DDX5, Probable ATP-dependent RNA helicase DDX5, Macaca fascicularis

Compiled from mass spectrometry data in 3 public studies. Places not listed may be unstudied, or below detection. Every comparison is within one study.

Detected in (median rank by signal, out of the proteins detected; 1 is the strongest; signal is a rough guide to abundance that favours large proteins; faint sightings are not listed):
- cerebral cortex — #1500 of 5300 (1 study)
- liver — #1700 of 4300 (1 study)
- spinal cord — #2300 of 5200 (1 study)

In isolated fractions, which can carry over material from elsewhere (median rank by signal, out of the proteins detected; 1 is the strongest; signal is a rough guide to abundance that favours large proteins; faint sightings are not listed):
- cerebral cortex, synaptosomes — #1500 of 7900 (1 study)